## Pseudomonas aeruginosa PA1539, HTH tetR-type domain-containing protein

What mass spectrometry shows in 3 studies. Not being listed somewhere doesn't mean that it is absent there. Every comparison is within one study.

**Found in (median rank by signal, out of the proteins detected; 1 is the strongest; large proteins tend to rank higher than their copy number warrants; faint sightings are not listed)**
* cultured cells	no. 2000 of 3900 (1 study)
* cultured cells (Pseudomonas aeruginosa with Pseudomonas phage WCHPA-P1)	no. 1900 of 3400 (1 study)

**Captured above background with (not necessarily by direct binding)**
* streptavidin enrichments of D3 probe-labelled proteins from Pseudomonas aeruginosa PAO1 cells; 100 µM D3 probe enrichment vs DMSO: 2.1× (n=4)